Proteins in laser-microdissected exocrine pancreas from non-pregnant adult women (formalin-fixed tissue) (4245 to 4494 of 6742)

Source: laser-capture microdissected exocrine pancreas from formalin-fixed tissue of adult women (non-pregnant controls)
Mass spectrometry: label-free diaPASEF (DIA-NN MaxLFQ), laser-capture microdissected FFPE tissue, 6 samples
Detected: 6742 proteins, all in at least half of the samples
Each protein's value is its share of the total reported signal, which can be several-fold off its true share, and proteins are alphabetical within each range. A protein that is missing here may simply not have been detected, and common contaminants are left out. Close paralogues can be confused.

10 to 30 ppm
ABCB7 (Iron-sulfur clusters transporter ABCB7, mitochondrial) [O75027]
ABCC3 (ATP-binding cassette sub-family C member 3) [O15438]
ABCC4 (ATP-binding cassette sub-family C member 4) [O15439]
ACOT7 (Cytosolic acyl coenzyme A thioester hydrolase) [O00154]
ACOT8 (Acyl-coenzyme A thioesterase 8) [O14734]
ADAM9 (Disintegrin and metalloproteinase domain-containing protein 9) [Q13443]
ADGRE5 (Adhesion G protein-coupled receptor E5) [P48960]
ADPRH (ADP-ribosylhydrolase ARH1) [P54922]
ANAPC4 (Anaphase-promoting complex subunit 4) [Q9UJX5]
ANKRD13A (Ankyrin repeat domain-containing protein 13A) [Q8IZ07]
ARMT1 (Damage-control phosphatase ARMT1) [Q9H993]
ATG9A (Autophagy-related protein 9A) [Q7Z3C6]
ATP2C1 (Calcium-transporting ATPase type 2C member 1) [P98194]
ATP6AP2 (Renin receptor) [O75787]
ATPAF2 (ATP synthase mitochondrial F1 complex assembly factor 2) [Q8N5M1]
BAG2 (BAG family molecular chaperone regulator 2) [O95816]
BCAR1 (Breast cancer anti-estrogen resistance protein 1) [P56945]
BID (BH3-interacting domain death agonist) [P55957]
BRCC3 (Lys-63-specific deubiquitinase BRCC36) [P46736]
BRD2 (Bromodomain-containing protein 2) [P25440]
BSCL2 (Seipin) [Q96G97]
BTD (Biotinidase) [P43251]
BUD23 (18S rRNA (guanine-N(7))-methyltransferase) [O43709]
C11orf52 (Uncharacterized protein C11orf52) [Q96A22]
CA8 (Carbonic anhydrase-related protein) [P35219]
CANT1 (Soluble calcium-activated nucleotidase 1) [Q8WVQ1]
CASP1 (Caspase-1) [P29466]
CASR (Extracellular calcium-sensing receptor) [P41180]
CC2D1B (Coiled-coil and C2 domain-containing protein 1B) [Q5T0F9]
CCDC186 (Coiled-coil domain-containing protein 186) [Q7Z3E2]
CCDC25 (Coiled-coil domain-containing protein 25) [Q86WR0]
CCZ1B/CCZ1 (Vacuolar fusion protein CCZ1 homolog B) [P86790]
CD82 (CD82 antigen) [P27701]
CDK2 (Cyclin-dependent kinase 2) [P24941]
CENPC (Centromere protein C) [Q03188]
CETN2 (Centrin-2) [P41208]
CLASP1 (CLIP-associating protein 1) [Q7Z460]
CLCN3 (H(+)/Cl(-) exchange transporter 3) [P51790]
CLN8 (Protein CLN8) [Q9UBY8]
CMTM4 (CKLF-like MARVEL transmembrane domain-containing protein 4) [Q8IZR5]
CNOT2 (CCR4-NOT transcription complex subunit 2) [Q9NZN8]
COMMD7 (COMM domain-containing protein 7) [Q86VX2]
CORO2B (Coronin-2B) [Q9UQ03]
CPOX (Oxygen-dependent coproporphyrinogen-III oxidase, mitochondrial) [P36551]
CRHBP (Corticotropin-releasing factor-binding protein) [P24387]
CRTC1 (CREB-regulated transcription coactivator 1) [Q6UUV9]
CTBS (Di-N-acetylchitobiase) [Q01459]
CUL7 (Cullin-7) [Q14999]
D2HGDH (D-2-hydroxyglutarate dehydrogenase, mitochondrial) [Q8N465]
DECR2 (Peroxisomal 2,4-dienoyl-CoA reductase [(3E)-enoyl-CoA-producing]) [Q9NUI1]
DEGS1 (Sphingolipid delta(4)-desaturase DES1) [O15121]
DIAPH2 (Protein diaphanous homolog 2) [O60879]
DMTN (Dematin) [Q08495]
EFCC1 (EF-hand and coiled-coil domain-containing protein 1) [Q9HA90]
ELAC2 (Zinc phosphodiesterase ELAC protein 2) [Q9BQ52]
ENG (Endoglin) [P17813]
ENTPD3 (Ectonucleoside triphosphate diphosphohydrolase 3) [O75355]
ETV6 (Transcription factor ETV6) [P41212]
EVPL (Envoplakin) [Q92817]
FBLIM1 (Filamin-binding LIM protein 1) [Q8WUP2]
FBLL1 (RNA 2'-O-methyltransferase FBLL1) [A6NHQ2]
FBXO7 (F-box only protein 7) [Q9Y3I1]
FER (Tyrosine-protein kinase Fer) [P16591]
FGD4 (FYVE, RhoGEF and PH domain-containing protein 4) [Q96M96]
FLAD1 (FAD synthase) [Q8NFF5]
FLRT2 (Leucine-rich repeat transmembrane protein FLRT2) [O43155]
GDAP2 (Ganglioside-induced differentiation-associated protein 2) [Q9NXN4]
GDF15 (Growth/differentiation factor 15) [Q99988]
GFM2 (Ribosome-releasing factor 2, mitochondrial) [Q969S9]
GNPDA2 (Glucosamine-6-phosphate deaminase 2) [Q8TDQ7]
GOLGA7 (Golgin subfamily A member 7) [Q7Z5G4]
GOSR2 (Golgi SNAP receptor complex member 2) [O14653]
GPAA1 (GPI-anchor transamidase component GPAA1) [O43292]
GPD1 (Glycerol-3-phosphate dehydrogenase [NAD(+)], cytoplasmic) [P21695]
GSDMA (Gasdermin-A) [Q96QA5]
GUCY1A2 (Guanylate cyclase soluble subunit alpha-2) [P33402]
H2BC1 (Histone H2B type 1-A) [Q96A08]
HDAC2 (Histone deacetylase 2) [Q92769]
HEATR3 (HEAT repeat-containing protein 3) [Q7Z4Q2]
HOMER2 (Homer protein homolog 2) [Q9NSB8]
HOOK3 (Protein Hook homolog 3) [Q86VS8]
HRAS (GTPase HRas) [P01112]
HSF1 (Heat shock factor protein 1) [Q00613]
IFI16 (Gamma-interferon-inducible protein 16) [Q16666]
IFT25 (Intraflagellar transport protein 25 homolog) [Q9Y547]
IGHA2 (Immunoglobulin heavy constant alpha 2) [P01877]
IGKV2-28/IGKV2-40/IGKV2D-40/… (Immunoglobulin kappa variable 2-28) [A0A075B6P5]
INPP5K (Inositol polyphosphate 5-phosphatase K) [Q9BT40]
INPPL1 (Phosphatidylinositol 3,4,5-trisphosphate 5-phosphatase 2) [O15357]
INTS5 (Integrator complex subunit 5) [Q6P9B9]
ISY1 (Pre-mRNA-splicing factor ISY1 homolog) [Q9ULR0]
ITIH1 (Inter-alpha-trypsin inhibitor heavy chain H1) [P19827]
KDM3B (Lysine-specific demethylase 3B) [Q7LBC6]
KIAA1671 (Uncharacterized protein KIAA1671) [Q9BY89]
LAGE3 (EKC/KEOPS complex subunit LAGE3) [Q14657]
LAS1L (Ribosomal biogenesis protein LAS1L) [Q9Y4W2]
LPGAT1 (Acyl-CoA:lysophosphatidylglycerol acyltransferase 1) [Q92604]
LRIG1 (Leucine-rich repeats and immunoglobulin-like domains protein 1) [Q96JA1]
LRRC41 (Leucine-rich repeat-containing protein 41) [Q15345]
LRSAM1 (E3 ubiquitin-protein ligase LRSAM1) [Q6UWE0]
LSM14B (Protein LSM14 homolog B) [Q9BX40]
MAK16 (Protein MAK16 homolog) [Q9BXY0]
MAPKAPK2 (MAP kinase-activated protein kinase 2) [P49137]
MBP (Myelin basic protein) [P02686]
MCMBP (Mini-chromosome maintenance complex-binding protein) [Q9BTE3]
MEST (Mesoderm-specific transcript homolog protein) [Q5EB52]
METTL13 (eEF1A lysine and N-terminal methyltransferase) [Q8N6R0]
MISP3 (Uncharacterized protein MISP3) [Q96FF7]
MRC2 (C-type mannose receptor 2) [Q9UBG0]
MRPS11 (Small ribosomal subunit protein uS11m) [P82912]
MRPS25 (Small ribosomal subunit protein mS25) [P82663]
MTPAP (Poly(A) RNA polymerase, mitochondrial) [Q9NVV4]
MXRA7 (Matrix-remodeling-associated protein 7) [P84157]
MYD88 (Myeloid differentiation primary response protein MyD88) [Q99836]
MYH11 (Myosin-11) [P35749]
NAA30 (N-alpha-acetyltransferase 30) [Q147X3]
NCALD (Neurocalcin-delta) [P61601]
NCDN (Neurochondrin) [Q9UBB6]
NCF4 (Neutrophil cytosol factor 4) [Q15080]
NCKIPSD (NCK-interacting protein with SH3 domain) [Q9NZQ3]
NCOR2 (Nuclear receptor corepressor 2) [Q9Y618]
NFIX (Nuclear factor 1 X-type) [Q14938]
NFXL1 (NF-X1-type zinc finger protein NFXL1) [Q6ZNB6]
NIPBL (Nipped-B-like protein) [Q6KC79]
NLE1 (Notchless protein homolog 1) [Q9NVX2]
NMD3 (60S ribosomal export protein NMD3) [Q96D46]
NMNAT1 (Nicotinamide/nicotinic acid mononucleotide adenylyltransferase 1) [Q9HAN9]
NOL3 (Nucleolar protein 3) [O60936]
NOL9 (Polynucleotide 5'-hydroxyl-kinase NOL9) [Q5SY16]
NOP10 (H/ACA ribonucleoprotein complex subunit 3) [Q9NPE3]
NUDT16L1 (Tudor-interacting repair regulator protein) [Q9BRJ7]
NUP58 (Nucleoporin p58/p45) [Q9BVL2]
OTULIN (Ubiquitin thioesterase otulin) [Q96BN8]
P3H1 (Prolyl 3-hydroxylase 1) [Q32P28]
PARD3 (Partitioning defective 3 homolog) [Q8TEW0]
PARD6A (Partitioning defective 6 homolog alpha) [Q9NPB6]
PAXBP1 (PAX3- and PAX7-binding protein 1) [Q9Y5B6]
PBRM1 (Protein polybromo-1) [Q86U86]
PCM1 (Pericentriolar material 1 protein) [Q15154]
PDLIM2 (PDZ and LIM domain protein 2) [Q96JY6]
PEX19 (Peroxisomal biogenesis factor 19) [P40855]
PFKFB4 (6-phosphofructo-2-kinase/fructose-2,6-bisphosphatase 4) [Q16877]
PGM5 (Phosphoglucomutase-like protein 5) [Q15124]
PHAX (Phosphorylated adapter RNA export protein) [Q9H814]
PIGU (GPI-anchor transamidase component PIGU) [Q9H490]
PIK3C3 (Phosphatidylinositol 3-kinase catalytic subunit type 3) [Q8NEB9]
PIK3R1 (Phosphatidylinositol 3-kinase regulatory subunit alpha) [P27986]
PIK3R4 (Phosphoinositide 3-kinase regulatory subunit 4) [Q99570]
PLCB3 (1-phosphatidylinositol 4,5-bisphosphate phosphodiesterase beta-3) [Q01970]
PNPLA8 (Calcium-independent phospholipase A2-gamma) [Q9NP80]
POFUT2 (GDP-fucose protein O-fucosyltransferase 2) [Q9Y2G5]
POGZ (Pogo transposable element with ZNF domain) [Q7Z3K3]
POLR3C (DNA-directed RNA polymerase III subunit RPC3) [Q9BUI4]
PPFIBP1 (Liprin-beta-1) [Q86W92]
PPIC (Peptidyl-prolyl cis-trans isomerase C) [P45877]
PRKAA2 (5'-AMP-activated protein kinase catalytic subunit alpha-2) [P54646]
PRKCI (Protein kinase C iota type) [P41743]
PRNP (Major prion protein) [P04156]
PRPF39 (Pre-mRNA-processing factor 39) [Q86UA1]
PRUNE1 (Exopolyphosphatase PRUNE1) [Q86TP1]
PSMB10 (Proteasome subunit beta type-10) [P40306]
PSMG4 (Proteasome assembly chaperone 4) [Q5JS54]
PTPRA (Receptor-type tyrosine-protein phosphatase alpha) [P18433]
PXDN (Peroxidasin homolog) [Q92626]
PXN (Paxillin) [P49023]
PYGM (Glycogen phosphorylase, muscle form) [P11217]
QPCT (Glutaminyl-peptide cyclotransferase) [Q16769]
QPRT (Nicotinate-nucleotide pyrophosphorylase [carboxylating]) [Q15274]
RAB12 (Ras-related protein Rab-12) [Q6IQ22]
RAB19 (Ras-related protein Rab-19) [A4D1S5]
RAB23 (Ras-related protein Rab-23) [Q9ULC3]
RALGAPB (Ral GTPase-activating protein subunit beta) [Q86X10]
RAMAC (RNA guanine-N7 methyltransferase activating subunit) [Q9BTL3]
RANBP10 (Ran-binding protein 10) [Q6VN20]
RAP1GAP2 (Rap1 GTPase-activating protein 2) [Q684P5]
RBFOX2/RBFOX1 (RNA binding protein fox-1 homolog 2) [O43251]
RBM23 (Probable RNA-binding protein 23) [Q86U06]
RBM33 (RNA-binding protein 33) [Q96EV2]
RBM5 (RNA-binding protein 5) [P52756]
RBPJ (Recombining binding protein suppressor of hairless) [Q06330]
RDH10 (Retinol dehydrogenase 10) [Q8IZV5]
RFX1 (MHC class II regulatory factor RFX1) [P22670]
RIPK1 (Receptor-interacting serine/threonine-protein kinase 1) [Q13546]
RNASE2 (Non-secretory ribonuclease) [P10153]
RNF14 (E3 ubiquitin-protein ligase RNF14) [Q9UBS8]
RNF170 (E3 ubiquitin-protein ligase RNF170) [Q96K19]
RNF40 (E3 ubiquitin-protein ligase BRE1B) [O75150]
RPA3 (Replication protein A 14 kDa subunit) [P35244]
RPAP1 (RNA polymerase II-associated protein 1) [Q9BWH6]
RPS19BP1 (Active regulator of SIRT1) [Q86WX3]
RPTOR (Regulatory-associated protein of mTOR) [Q8N122]
RRP1B (Ribosomal RNA processing protein 1 homolog B) [Q14684]
RSBN1 (Lysine-specific demethylase 9) [Q5VWQ0]
SAA2 (Serum amyloid A-2 protein) [P0DJI9]
SCYL3 (Protein-associating with the carboxyl-terminal domain of ezrin) [Q8IZE3]
SDR39U1 (Epimerase family protein SDR39U1) [Q9NRG7]
SENP8 (Sentrin-specific protease 8) [Q96LD8]
SEPTIN6 (Septin-6) [Q14141]
SH3BP1 (SH3 domain-binding protein 1) [Q9Y3L3]
SIK3 (Serine/threonine-protein kinase SIK3) [Q9Y2K2]
SLC12A2 (Solute carrier family 12 member 2) [P55011]
SLC25A29 (Mitochondrial basic amino acids transporter) [Q8N8R3]
SLC29A1 (Equilibrative nucleoside transporter 1) [Q99808]
SLC35C2 (Solute carrier family 35 member C2) [Q9NQQ7]
SLC35F6 (Solute carrier family 35 member F6) [Q8N357]
SLC41A3 (Solute carrier family 41 member 3) [Q96GZ6]
SLC44A3 (Choline transporter-like protein 3) [Q8N4M1]
SLCO2A1 (Solute carrier organic anion transporter family member 2A1) [Q92959]
SMPD1 (Sphingomyelin phosphodiesterase) [P17405]
SNRNP27 (U4/U6.U5 small nuclear ribonucleoprotein 27 kDa protein) [Q8WVK2]
SPOUT1 (28S rRNA (uridine-N(3))-methyltransferase) [Q5T280]
SRA1 (Steroid receptor RNA activator 1) [Q9HD15]
SRCAP (Helicase SRCAP) [Q6ZRS2]
STK32C (Serine/threonine-protein kinase 32C) [Q86UX6]
STX3 (Syntaxin-3) [Q13277]
SUSD2 (Sushi domain-containing protein 2) [Q9UGT4]
SYK (Tyrosine-protein kinase SYK) [P43405]
SYNGR3 (Synaptogyrin-3) [O43761]
TACO1 (Translational activator of cytochrome c oxidase 1) [Q9BSH4]
TADA2B (Transcriptional adapter 2-beta) [Q86TJ2]
TAOK1 (Serine/threonine-protein kinase TAO1) [Q7L7X3]
TBC1D10B (TBC1 domain family member 10B) [Q4KMP7]
TBCEL (Tubulin-specific chaperone cofactor E-like protein) [Q5QJ74]
THOC6 (THO complex subunit 6) [Q86W42]
TMEM106B (Transmembrane protein 106B) [Q9NUM4]
TMEM219 (Insulin-like growth factor-binding protein 3 receptor) [Q86XT9]
TOMM6 (Mitochondrial import receptor subunit TOM6 homolog) [Q96B49]
TPPP3 (Tubulin polymerization-promoting protein family member 3) [Q9BW30]
TRAPPC9 (Trafficking protein particle complex subunit 9) [Q96Q05]
TRMT2A (tRNA (uracil-5-)-methyltransferase homolog A) [Q8IZ69]
TSC22D4 (TSC22 domain family protein 4) [Q9Y3Q8]
TTC7B (Tetratricopeptide repeat protein 7B) [Q86TV6]
TXLNG (Gamma-taxilin) [Q9NUQ3]
UBA7 (Ubiquitin-like modifier-activating enzyme 7) [P41226]
UBAC1 (Ubiquitin-associated domain-containing protein 1) [Q9BSL1]
UBE2L6 (Ubiquitin/ISG15-conjugating enzyme E2 L6) [O14933]
UBR3 (E3 ubiquitin-protein ligase UBR3) [Q6ZT12]
UCK2 (Uridine-cytidine kinase 2) [Q9BZX2]
UNC13B (Protein unc-13 homolog B) [O14795]
UPF3B (Regulator of nonsense transcripts 3B) [Q9BZI7]
VIPAS39 (Spermatogenesis-defective protein 39 homolog) [Q9H9C1]
VPS50 (Syndetin) [Q96JG6]
VRK3 (Serine/threonine-protein kinase VRK3) [Q8IV63]
VSIG4 (V-set and immunoglobulin domain-containing protein 4) [Q9Y279]
WDR3 (WD repeat-containing protein 3) [Q9UNX4]
WDR46 (WD repeat-containing protein 46) [O15213]
ZBTB20 (Zinc finger and BTB domain-containing protein 20) [Q9HC78]
ZC3H4 (Zinc finger CCCH domain-containing protein 4) [Q9UPT8]
ZHX2 (Zinc fingers and homeoboxes protein 2) [Q9Y6X8]
ZNRF2 (E3 ubiquitin-protein ligase ZNRF2) [Q8NHG8]